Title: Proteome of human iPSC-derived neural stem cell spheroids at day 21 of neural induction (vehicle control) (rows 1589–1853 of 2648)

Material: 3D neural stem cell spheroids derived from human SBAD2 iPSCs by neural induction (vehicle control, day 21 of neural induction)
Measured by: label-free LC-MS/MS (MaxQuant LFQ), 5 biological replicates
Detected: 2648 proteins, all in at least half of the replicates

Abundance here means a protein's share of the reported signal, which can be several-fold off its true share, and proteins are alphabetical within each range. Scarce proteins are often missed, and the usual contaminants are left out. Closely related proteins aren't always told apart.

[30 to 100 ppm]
ABAT [P80404]
ABI2 [Q9NYB9]
ACAP1 [Q15027]
AGK [Q53H12]
AIMP2 [Q13155]
AIP [O00170]
AP1G1 [O43747]
AP1M1 [Q9BXS5]
ARAP1 [Q96P48]
ARFGAP2 [Q8N6H7]
ARID2 [Q68CP9]
ARL2 [P36404]
ASPH [Q12797]
ASRGL1 [Q7L266]
ATP6V1G1 [O75348]
ATP6V1H [Q9UI12]
ATRX [P46100]
BCAP29 [Q9UHQ4]
BCKDHA [P12694]
BOD1L1 [Q8NFC6]
BZW2 [Q9Y6E2]
CAB39 [Q9Y376]
CAMK2D [Q13557]
CAPN1 [P07384]
CDK5RAP3 [Q96JB5]
CELF2 [O95319]
CELSR2 [Q9HCU4]
CEP170 [Q5SW79]
CFL2 [Q9Y281]
CHD7 [Q9P2D1]
CHID1 [Q9BWS9]
CHLSN [Q9BRJ6]
CHMP1A [Q9HD42]
CHMP4A [Q9BY43]
CHTOP [Q9Y3Y2]
CLGN [O14967]
CLINT1 [Q14677]
CNOT3 [O75175]
CNOT9 [Q92600]
COL2A1 [P02458]
COPG1 [Q9Y678]
COPS8 [Q99627]
COX6C [P09669]
COX7A2 [P14406]
CPD [O75976]
CPT2 [P23786]
CRTAP [O75718]
CRYZL1 [O95825]
CSTF1 [Q05048]
CTCF [P49711]
CTR9 [Q6PD62]
CUL1 [Q13616]
CYC1 [P08574]
CYFIP2 [Q96F07]
DAG1 [Q14118]
DCTN3 [O75935]
DDX21 [Q9NR30]
DDX39A [O00148]
DDX50 [Q9BQ39]
DENR [O43583]
DHCR24 [Q15392]
DHX36 [Q9H2U1]
DNPH1 [O43598]
DPF2 [Q92785]
DTD1 [Q8TEA8]
DYNC1LI2 [O43237]
ECI2 [O75521]
EEA1 [Q15075]
EEF1E1 [O43324]
EHD1 [Q9H4M9]
EHMT2 [Q96KQ7]
ENY2 [Q9NPA8]
EXOC4 [Q96A65]
EXOSC1 [Q9Y3B2]
EXOSC8 [Q96B26]
FARP1 [Q9Y4F1]
FBN1 [P35555]
FBN2 [P35556]
FBXO30 [Q8TB52]
FHL1 [Q13642]
FSD1 [Q9BTV5]
GALNT2 [Q10471]
GAMT [Q14353]
GCSH [P23434]
GHITM [Q9H3K2]
GIGYF2 [Q6Y7W6]
GJA1 [P17302]
GLUL [P15104]
GM2A [P17900]
GNL1 [P36915]
GNL3 [Q9BVP2]
GPC2 [Q8N158]
GPC3 [P51654]
GRSF1 [Q12849]
GTF2F1 [P35269]
GTF3C5 [Q9Y5Q8]
HIBADH [P31937]
HS2ST1 [Q7LGA3]
HSBP1 [O75506]
HSD17B12 [Q53GQ0]
IARS2 [Q9NSE4]
ISOC2 [Q96AB3]
ITGA6 [P23229]
IWS1 [Q96ST2]
KIFBP [Q96EK5]
KRAS [P01116]
LDB1 [Q86U70]
LEO1 [Q8WVC0]
LFNG [Q8NES3]
LRPAP1 [P30533]
LSM14B [Q9BX40]
LSM2 [Q9Y333]
MAN2B1 [O00754]
MAP1LC3B2/MAP1LC3B [A6NCE7]
MAP2K1 [Q02750]
MAPRE2 [Q15555]
MEAK7 [Q6P9B6]
METAP2 [P50579]
MMS19 [Q96T76]
MOGS [Q13724]
MRPL11 [Q9Y3B7]
MRPL43 [Q8N983]
MRPS6 [P82932]
MTX2 [O75431]
NAGA [P17050]
NAXE [Q8NCW5]
NCALD [P61601]
NCAPH [Q15003]
NCLN [Q969V3]
NDUFA13 [Q9P0J0]
NDUFAB1 [O14561]
NELFA [Q9H3P2]
NELFE [P18615]
NHLRC2 [Q8NBF2]
NPM3 [O75607]
NR2F1 [P10589]
NUBP1 [P53384]
NUDCD1 [Q96RS6]
NUDT16 [Q96DE0]
NUP107 [P57740]
NUP153 [P49790]
NUP160 [Q12769]
NUP54 [Q7Z3B4]
NUP62 [P37198]
OARD1 [Q9Y530]
OCIAD1 [Q9NX40]
PACSIN2 [Q9UNF0]
PAF1 [Q8N7H5]
PBRM1 [Q86U86]
PDHX [O00330]
PDS5B [Q9NTI5]
PEPD [P12955]
PFDN6 [O15212]
PGRMC2 [O15173]
PHF5A [Q7RTV0]
PIK3C3 [Q8NEB9]
PIN1 [Q13526]
PITPNA [Q00169]
PLCD1 [P51178]
PLEKHA5 [Q9HAU0]
PNP [P00491]
POFUT1 [Q9H488]
POLR1C [O15160]
PPIG [Q13427]
PPP2R5D [Q14738]
PPP3CA [Q08209]
PPP4R3A [Q6IN85]
PPP5C [P53041]
PRKAR1A [P10644]
PRPSAP1 [Q14558]
PRTG [Q2VWP7]
PSME2 [Q9UL46]
PSME3IP1 [Q9GZU8]
PSPH [P78330]
PTK2 [Q05397]
PTP4A2 [Q12974]
PXDN [Q92626]
PYCR2 [Q96C36]
RAB35 [Q15286]
RAB3GAP1 [Q15042]
RAB5B [P61020]
RABGAP1 [Q9Y3P9]
RABL6 [Q3YEC7]
RAI14 [Q9P0K7]
RBM12B [Q8IXT5]
RBM17 [Q96I25]
RBM26 [Q5T8P6]
RDH11 [Q8TC12]
RECQL [P46063]
RFC3 [P40938]
RIC8A [Q9NPQ8]
RNF2 [Q99496]
RNMT [O43148]
RPL38 [P63173]
RPRD1A [Q96P16]
RPS10/RPS10P5 [P46783]
RPS6KA1 [Q15418]
RRAS2 [P62070]
SACM1L [Q9NTJ5]
SAFB2 [Q14151]
SAMM50 [Q9Y512]
SARM1 [Q6SZW1]
SARS2 [Q9NP81]
SCOC [Q9UIL1]
SDSL [Q96GA7]
SEH1L [Q96EE3]
SELENBP1 [Q13228]
SEPTIN8 [Q92599]
SF3B4 [Q15427]
SF3B6 [Q9Y3B4]
SH3PXD2B [A1X283]
SHMT1 [P34896]
SIN3A [Q96ST3]
SLC25A6 [P12236]
SMNDC1 [O75940]
SNCG [O76070]
SOX3 [P41225]
SP3 [Q02447]
SPAG7 [O75391]
SPAG9 [O60271]
SPARC [P09486]
SPART [Q8N0X7]
SPTLC1 [O15269]
SRP54 [P61011]
SRPK1 [Q96SB4]
SRPRB [Q9Y5M8]
STAT3 [P40763]
STK26 [Q9P289]
STT3B [Q8TCJ2]
SUCLG2 [Q96I99]
SUPT6H [Q7KZ85]
TAGLN2 [P37802]
TBCE [Q15813]
TBL1XR1 [Q9BZK7]
TERF2IP [Q9NYB0]
TFAM [Q00059]
TFRC [P02786]
TIMM44 [O43615]
TKFC [Q3LXA3]
TMED7 [Q9Y3B3]
TMEFF1 [Q8IYR6]
TMEM43 [Q9BTV4]
TOMM6 [Q96B49]
TPPP3 [Q9BW30]
TRANK1 [O15050]
TRIM2 [Q9C040]
TSPAN14 [Q8NG11]
TST [Q16762]
TTC1 [Q99614]
TUBG1/TUBG2 [P23258]
UBE2K [P61086]
UBLCP1 [Q8WVY7]
UBQLN2 [Q9UHD9]
UFL1 [O94874]
UHRF1 [Q96T88]
VAC14 [Q08AM6]
VAMP2 [P63027]
VPS26A [O75436]
WDR70 [Q9NW82]
XAB2 [Q9HCS7]
XPOT [O43592]
YTHDF3 [Q7Z739]
ZMYM2 [Q9UBW7]
ZNF428 [Q96B54]
ZW10 [O43264]